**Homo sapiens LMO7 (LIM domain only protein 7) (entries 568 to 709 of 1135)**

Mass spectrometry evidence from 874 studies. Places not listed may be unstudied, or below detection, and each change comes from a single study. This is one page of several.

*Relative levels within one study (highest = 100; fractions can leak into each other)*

- Huh7 cells 100, SNU-182 cells 82, HuH-6 cells 69, HepG2 cells 62, down to HLF cells 14
- LPS141 cells 100, BLM cells 58, SK-MEL-147 cells 20, SK-MEL-2 cells 19, down to NCI-H1975 cells 7
- cancer-associated fibroblasts culture medium 100, colorectal cancer cell lines culture medium 96, pancreatic cancer cell lines culture medium 67, lung cancer cell lines culture medium 47
- HPAC cells 100, AsPC-1 cells 92, SW1990 cells 49, Panc 10.05 cells 18, down to MIA PaCa-2 cells 1
- A549 cells 100, HepG2 cells 61, U2OS cells 56, GAMG cells 23, down to LNCaP cells 4
- Huh7 cells 100, PH5CM-LTb1 cells 99, SNU-182 cells 82, PH5CH-LTm cells 80, down to HLF cells 14
- NCI-H1437 cells culture medium 100, NCI-H1975 cells culture medium 64, NCI-H23 cells culture medium 38
- GIN31 cells 100, astrocytes 22, GIN8 cells 15
- GIN31 cells membranes 100, astrocytes membranes 29, GIN8 cells membranes 25, GIN28 cells membranes 19
- pancreatic stellate cells 100, PANC-1 and stellate cell co-culture 41, PANC-1 cells 4
- pancreatic stellate cells 100, PANC-1 and stellate cell co-culture 22, PANC-1 cells 1
- MDA-MB-231 cells 100, MCF10A cells 98, BT-549 cells 15
- terminal ileum 100, distal colon 25, proximal colon 24

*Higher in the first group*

- BRAF-inhibitor-resistant human A375R melanoma cells selected with PLX4032 vs human A375 melanoma cells | BRAF-inhibitor-resistant A375R vs parental A375, both DMSO-treated | 1.6x (n=4)
- human A549 lung carcinoma cells (lysate) | actinomycin D + nutlin-3a vs untreated | 2.9x (n=3)
- human A549 lung epithelial cells carrying an ISG15-promoter Renilla reporter (AIR cells) | IFN-beta deltaS13 10x vs mock | 1.7x (n=3)
- human A673 Ewing sarcoma cells with doxycycline-inducible EWSR1-FLI1 shRNA | doxycycline-induced EWSR1-FLI1 knockdown vs untreated | 1.6x (n=3)
- human acute myeloid leukaemia cells | TGS1 knockdown vs control shRNA | 1.8x (n=3)
- human ASC/TERT1 adipose-derived mesenchymal stem cells carrying an empty vector | osteogenic induction for 14 days vs growth medium (day 0), mock control cells | 1.6x (n=3)
- primary B cells isolated from human peripheral blood and cultured | EBV infection (14 days) vs uninfected | 1.3x (n=3)
- primary B cells isolated from human peripheral blood and cultured | EBV infection (28 days) vs uninfected | 1.8x (n=3)
- primary normal human bronchial epithelial cells (NHBE) grown in culture | SARS-CoV infection vs mock, both vehicle-treated | 1.6x (n=6)
- primary normal human bronchial epithelial cells (NHBE) grown in culture | SARS-CoV-2 infection vs mock, both vehicle-treated | 1.9x (n=6)
- human BT474 breast cancer cells | 20 µM E2 vs untreated | 6.7x (n=4)
- formalin-fixed paraffin-embedded tissue from colorectal cancer patients | primary colorectal cancer tumour vs normal colon tissue | 3.6x (n=16)
- colon tissue of patients with metastatic colorectal cancer | primary colorectal carcinoma vs normal adjacent mucosa | 3.4x (n=4)
- colon tissue from colorectal cancer patients | colorectal cancer tumor vs adjacent normal tissue | 2.8x (n=45)
- differentiated epithelial cells of human colon organoids grown in vitro vs stem cells of human colon organoids grown in vitro | differentiated cells vs stem cells | 1.6x (n=3)
- colorectal adenocarcinoma tissue of colorectal cancer patients vs colonic mucosa of colorectal cancer patients | colorectal adenocarcinoma vs matched benign colonic mucosa | 2x (n=15)
- secreted proteins in conditioned medium of cultured human cells | STM METTL3 inhibitor vs DMSO | 1.3x (n=4)
- cultured human cells | STM METTL3 inhibitor vs DMSO | 1.3x (n=4)
- pan-cytokeratin-positive keratinocytes laser-microdissected from FFPE skin biopsies of people | toxic epidermal necrolysis vs healthy skin | 2x (n=5)
- microdissected parenchymal regions of pancreas from pancreatic ductal adenocarcinoma patients | neoplastic parenchyma vs histologically healthy acinar parenchyma | 4.9x (n=9)
- human H1944 lung adenocarcinoma cells grown after hormone deprivation | hydrocortisone (2.75 µM, 48 h) vs vehicle | 5.4x (n=3)
- human HEK293 cells | COX6B1 knockout vs wild type | 3.3x (n=3)
- human HEK293 cells | ATP5F1B knockout vs wild type | 4.1x (n=3)
- human HEK293 cells | SDHA knockout vs control | 4x (n=3)
- human HEK293 wild-type cells | hypoxia (1% O2, 1 week) vs normoxia (21% O2) | 1.6x (n=3)
- human HEK293T cells | MLN4924 (2 µM, 24 h) vs DMSO | 1.6x (n=3)
- human HEK293T cells | chronic heat stress 39 °C for 1 day vs 37 °C, wild type | 1.7x (n=3)
- human HEK293T cells | chronic heat stress 39 °C for 4 days vs 37 °C, wild type | 2.2x (n=3)
- human HEK293T cells | chronic heat stress 39 °C for 4 days vs 37 °C, Hsp90β knockout | 2.2x (n=3)
- human HEK293T cells | MLN4924 vs DMSO in complete medium | 1.6x (n=4)
- CD34-positive hematopoietic stem cells from mobilized peripheral blood of healthy donors, expanded in vitro | 14 days on 2D polystyrene vs day 0 | 2.5x (n=4)
- human embryonic stem cell-derived skeletal muscle myotubes (GENEA016 line) differentiated in culture | testosterone, follistatin and myokine cocktail combined vs untreated | 1.5x (n=3)
- human embryonic stem cell-derived skeletal muscle myotubes (GENEA016 line) differentiated in culture | follistatin vs untreated | 2.1x (n=3)
- human HT-1080 cells | NCGC-6782 (1 µM, 24 h) vs DMSO | 1.8x (n=4)
- human HT-29 colorectal adenocarcinoma cells | 25 µM mitragynine (24 h) vs DMSO vehicle | 1.5x (n=5)
- human HT-29 colorectal adenocarcinoma cells | 50 µM mitragynine (24 h) vs DMSO vehicle | 2x (n=5)
- human hTERT RPE-1 retinal pigment epithelial cells | ionizing radiation-induced senescence vs proliferating cells | 1.8x (n=4)
- induced hepatocytes differentiated from human iPSCs in culture vs human induced pluripotent stem cells | induced hepatocytes vs iPSCs, both control | 2.1x (n=5)
- human iPSC-derived cardiomyocytes | day 60 vs day 5 of maturation, wild type | quantified only in WT day 60 flat (n=3)
- human iPSC-derived endothelial cells vs human induced pluripotent stem cells | iPSC-derived endothelial cells (day 21) vs undifferentiated iPSCs | 5.3x (n=3)
- human induced pluripotent stem cells differentiated into keratinocytes in culture | day 17 of differentiation vs day 0 | 3.2x (n=5)
- human Ff-I01 iPSCs differentiated into hepatocyte-like cells in 2D culture | day 11 of differentiation vs day 0 iPSCs | 1.6x (n=3)
- human Ff-I01 iPSCs differentiated into hepatocyte-like cells in 2D culture | day 13 of differentiation vs day 0 iPSCs | 4.8x (n=3)
- human Ff-I01 iPSCs differentiated into hepatocyte-like cells in 2D culture | day 17 of differentiation vs day 0 iPSCs | 12x (n=2)
- human Ff-I01 iPSCs differentiated into hepatocyte-like cells in 2D culture | day 21 of differentiation vs day 0 iPSCs | 16x (n=3)
- human jejunal enteroids derived from adult stem cells | apical-out suspension culture vs Matrigel culture, both in differentiation medium for 6 days | 2.5x (n=4)
- human K029A melanoma cells | chronic BRAF-inhibitor resistant vs parental, both DMSO-treated | 2.2x (n=3)
- liver tissue of patients with metastatic colorectal cancer vs colon tissue of patients with metastatic colorectal cancer | liver metastasis vs normal adjacent colon mucosa | 3.1x (n=4)
- human MCF-7 breast cancer cells | FGF2 (24 h) vs control | quantified only in FGF2 24 h (n=3)
- human MCF-7 breast cancer cells | FGF4 (24 h) vs control | quantified only in FGF4 24 h (n=3)
- human MCF7 breast cancer cells | tamoxifen-resistant (TAMR) vs parental, both serum-starved and unstimulated | 1.6x (n=3)
- human MHH-ES-1 Ewing sarcoma cells with doxycycline-inducible EWSR1-FLI1 shRNA | doxycycline-induced EWSR1-FLI1 knockdown vs untreated | 1.9x (n=3)
- human MO3.13 oligodendroglial cell line | PMA (96 h) vs untreated | 2.5x (n=3)
- human MO3.13 oligodendroglial cell line | PMA vs untreated | 1.9x (n=3)
- human MRC-5 lung fibroblast cells | baicalein vs control, both stimulated with TGF-β1 | 1.6x (n=3)
- human NCI-H1944 lung adenocarcinoma cells | IFN-γ (24 h) vs no IFN-γ, both with negative control siRNA | 1.3x (n=3)
- human OCI-Ly18 diffuse large B cell lymphoma cells | EZH2 inhibitor vs DMSO | 1.6x (n=4)
- human OCI-Ly8 diffuse large B cell lymphoma cells | DOT1L inhibitor plus EZH2 inhibitor vs DMSO | 1.6x (n=4)
- formalin-fixed paraffin-embedded pancreas tissue from people | acinar cell carcinoma vs normal | 2.8x (n=9)
- formalin-fixed paraffin-embedded pancreas tissue from people | pancreatoblastoma vs normal | 2.9x (n=9)
- formalin-fixed paraffin-embedded pancreas tissue from people | pancreatic ductal adenocarcinoma vs normal | 18x (n=9)
- pancreatic cells differentiated in vitro from human embryonic stem cell line HUES8 | day 59 duct-like organoids vs day 13 pancreatic progenitors | 4x (n=3)
- human PaTu-8902 pancreatic cancer cells | 500 nM brequinar (7 days) vs DMSO | 1.7x (n=3)
- human PaTu-8902 pancreatic cancer cells | 5 uM brequinar (7 days) vs DMSO | 2.3x (n=3)
- human PC3 prostate cancer cells vs human RWPE-1 benign prostate epithelial cells | PC3 prostate cancer cells vs benign RWPE-1 cells, both in MEM | 3.2x (n=3)
- human RD-ES Ewing sarcoma cells with doxycycline-inducible EWSR1-FLI1 shRNA | doxycycline-induced EWSR1-FLI1 knockdown vs untreated | 1.7x (n=3)
- human RPE1 cells arrested in G1 with palbociclib | palbociclib alone (enlarged) vs palbociclib plus Torin1 for 6 days | 1.6x (n=3)
- human RPE1 cells arrested in G1 with palbociclib | enlarged cells vs contact-inhibited cells, both in palbociclib for 6 days | 1.5x (n=3)
- human SH-SY5Y neuroblastoma cells | FT671 vs DMSO, undifferentiated | 3.4x (n=3)
- human SKOV3-IP1 ovarian cancer cells | 500 nM decitabine vs untreated | 2.5x (n=3)
- human SUM159 breast cancer cells | MZ1-resistant vs parental | 1.6x (n=4)
- human SW620 colorectal cancer cells | oxaliplatin vs untreated, both with OGT knockdown | 2.2x (n=3)
- human SW620 colorectal adenocarcinoma cells vs human SW480 colorectal adenocarcinoma cells | SW620 vs SW480 cells | 1.6x (n=3)
- human umbilical vein endothelial cells (HUVEC) cultured under flow or static conditions | laminar shear stress vs static | 1.7x (n=4)
- human umbilical vein endothelial cells (HUVEC) cultured under flow or static conditions | laminar vs oscillatory shear stress | 2.4x (n=4)
- human VCaP prostate cancer cells after 2 days in hormone-deprived medium | 1 nM R1881 for 14 h vs DMSO | 1.8x (n=3)
- human VCaP prostate cancer cells after 2 days in hormone-deprived medium | 1 nM R1881 for 28 h vs DMSO | 1.8x (n=3)

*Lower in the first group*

- human 22Rv1 prostate cancer cells vs human RWPE-1 benign prostate epithelial cells | 22Rv1 prostate cancer cells vs benign RWPE-1 cells, both in MEM | 3x (n=3)
- primary B cells isolated from human peripheral blood and cultured | EBV infection (2 days) vs uninfected | 1.7x (n=3)
- primary B cells isolated from human peripheral blood and cultured | EBV infection (4 days) vs uninfected | 1.6x (n=3)
- human bone marrow-derived mesenchymal stromal cells expanded in culture | adipogenic differentiation (14 days) vs undifferentiated | 2.4x (n=5)
- human BT-549 breast cancer cells vs human MCF-10A breast epithelial cells | BT-549 triple-negative breast cancer cells vs non-tumorigenic MCF-10A cells | 6.2x (n=9)
- CT5-3hTERT cancer-associated fibroblast spheroids | everolimus vs DMSO | 1.6x (n=3)
- adipocytes differentiated in culture from stromal vascular fraction cells of human subcutaneous adipose tissue | rosiglitazone vs solvent control | 1.7x (n=7)
- embryoid bodies differentiated from human hi12 iPSCs vs human hi12 induced pluripotent stem cells | embryoid bodies vs iPSCs | 1.7x (n=3)
- laser-microdissected epithelial cells from human fallopian tube lesions and high-grade serous carcinoma | STIL vs FOXJ1-negative epithelium | 1.5x (n=8)
- human HFF-1 foreskin fibroblasts | HCMV infection (48 h) vs mock, in wild-type cells | 1.5x (n=4)
- human HFF-1 foreskin fibroblasts | HCMV infection (72 h) vs mock, in wild-type cells | 1.8x (n=4)
- human HFF-1 foreskin fibroblasts | HCMV infection (48 h) vs mock, in ZAP knockout cells | 1.7x (n=4)
- human HFF-1 foreskin fibroblasts | HCMV infection (72 h) vs mock, in ZAP knockout cells | 2x (n=4)
- human HT-1080 fibrosarcoma cells | RSL3 vs vehicle (DMSO) | 1.5x (n=3)
- human Huh7 hepatoma cells | MERS-CoV infection (24 h) vs mock | 1.4x (n=3)
- NP-40-insoluble fraction of human IMR90 lung fibroblasts | replicative senescent vs proliferative | 1.5x (n=4)
- H9 human embryonic stem cells differentiating into induced neurons by NGN2 induction | day 2 vs day 0 of neuronal differentiation | 1.9x (n=2)
- H9 human embryonic stem cells differentiating into induced neurons by NGN2 induction | day 4 vs day 0 of neuronal differentiation | 3.2x (n=2)
- H9 human embryonic stem cells differentiating into induced neurons by NGN2 induction | day 6 vs day 0 of neuronal differentiation | 3.3x (n=2)
- H9 human embryonic stem cells differentiating into induced neurons by NGN2 induction | day 8 vs day 0 of neuronal differentiation | 2.6x (n=2); this study has 2 more such comparisons
- human iPSC-derived cells carrying doxycycline-inducible NGN2, cultured feeder-free | day 7 of neuronal induction vs undifferentiated iPSCs | quantified only in iPSC (n=3)
- human iPSC-derived cells carrying doxycycline-inducible NGN2, cultured feeder-free | day 14 of neuronal induction vs undifferentiated iPSCs | quantified only in iPSC (n=3)
- human induced pluripotent stem cells 201B7 vs human dermal fibroblasts HDF1388 in culture | iPSC 201B7 vs parental dermal fibroblasts | 54x (n=3)
- infrarenal abdominal aorta tissue from human adults | aneurysm tissue without thrombus vs control aorta | 2.6x (n=5)
- human induced pluripotent stem cells differentiated into keratinocytes in culture | passage 0 vs day 17 of differentiation | 1.6x (n=5)
- human KOLF2.1J iPSCs differentiated into neurons in culture | day 3 of neuronal differentiation vs undifferentiated iPSCs | 850x (n=5)
- human Ff-I01 iPSCs differentiated into hepatocyte-like cells in 2D culture | day 4 of differentiation vs day 0 iPSCs | 1.4x (n=2)
- human JMSU1 bladder cancer cells | erdafitinib-resistant vs parental | 1.8x (n=3)
- immortalized human KM155C25 skeletal muscle satellite cells | differentiation day 3 (72 h) vs proliferating myoblasts (day -1) | 1.3x (n=3)
- immortalized human KM155C25 skeletal muscle satellite cells | differentiation day 4 (96 h) vs proliferating myoblasts (day -1) | 1.5x (n=3)
- liver tissue of hepatocellular carcinoma patients | hepatocellular carcinoma tumor vs matched adjacent non-tumor tissue | 3x (n=8)
- RIPA-insoluble protein fraction of human liver tissue | severe alcohol-related hepatitis vs healthy liver | 4x (n=11)
- human LNCaP prostate cancer cells vs human RWPE-1 benign prostate epithelial cells | LNCaP prostate cancer cells vs benign RWPE-1 cells, both in MEM | 2.3x (n=3)
- lung tissue biopsies from adult patients | idiopathic pulmonary fibrosis vs control | 4.5x (n=11)
- surgically resected lung tissue from lung adenocarcinoma patients | lung adenocarcinoma vs matched adjacent normal lung | 1.6x (n=22)
- lung tissue of non-small cell lung cancer patients | lung tumor vs normal tumor-adjacent tissue | 3.9x (n=25)
- airway cells laser-microdissected from human lung tissue sections | fibrotic uninvolved airways vs non-fibrotic control airways | 3x (n=6)
- airway cells laser-microdissected from human lung tissue sections | fibrotic honeycomb airways vs non-fibrotic control airways | 4.7x (n=6)
- early-stage non-small cell lung cancer tumours | squamous cell carcinoma vs adenocarcinoma | 1.3x (n=32)
- primary non-small cell lung tumours from patients | squamous cell carcinoma vs adenocarcinoma | 4x (n=24)
- human mesenchymal stem cells during induced adipogenic differentiation | day 2 vs day 0 of adipogenic induction, no inhibitor | 2x (n=3)
- primary human myotubes differentiated in culture from skeletal muscle myoblasts in serum-free medium | day 10 vs day 1 of differentiation, without IGF1 | 1.6x (n=4)
- primary human myotubes differentiated in culture from skeletal muscle myoblasts in serum-free medium | day 10 vs day 1 of differentiation, with IGF1 | 1.9x (n=4)
- human NCI-H1975 lung carcinoma cells | TGF-beta (24 h) vs unstimulated | 4x (n=3)
- human PC-3 prostate cancer cells | long-term zinc treatment vs untreated | 4x (n=3)
- human RWPE-1 benign prostate epithelial cells | KSFM vs MEM culture medium in RWPE-1 cells | 1.7x (n=3)
- human SEM B-cell acute lymphoblastic leukemia cells carrying an auxin-inducible degron on CTCF | CTCF degradation by IAA (24 h) vs untreated | 1.4x (n=3)
- human SEM B-cell acute lymphoblastic leukemia cells carrying an auxin-inducible degron on CTCF | CTCF degradation by IAA (48 h) vs untreated | 1.4x (n=3)
- in vitro differentiated human SGBS adipocytes | 10 µM TBBPS vs DMSO (4 days) | 1.5x (n=4)
- in vitro differentiated human SGBS adipocytes | 10 µM TBBPS vs DMSO (8 days) | 1.7x (n=4)
- in vitro differentiated human SGBS adipocytes | 10 µM TCBPS vs DMSO (8 days) | 1.6x (n=4)
- human SH-SY5Y neuroblastoma cells | retinoic acid in 3% FBS for 6 days vs undifferentiated | 1.8x (n=3)